ST6GAL1 (Beta-galactoside alpha-2,6-sialyltransferase 1), Sus scrofa

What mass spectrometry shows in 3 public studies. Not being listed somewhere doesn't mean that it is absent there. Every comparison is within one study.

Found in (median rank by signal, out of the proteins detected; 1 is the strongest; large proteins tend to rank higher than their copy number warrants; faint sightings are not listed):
• liver: #840 of 5600 (1 study)
• anterior pituitary cells: #3600 of 6400 (1 study)

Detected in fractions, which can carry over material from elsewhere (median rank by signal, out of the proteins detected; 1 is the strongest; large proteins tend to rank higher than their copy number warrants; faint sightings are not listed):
• gastric parietal cells, stimulation-associated vesicles: #260 of 2400 (1 study)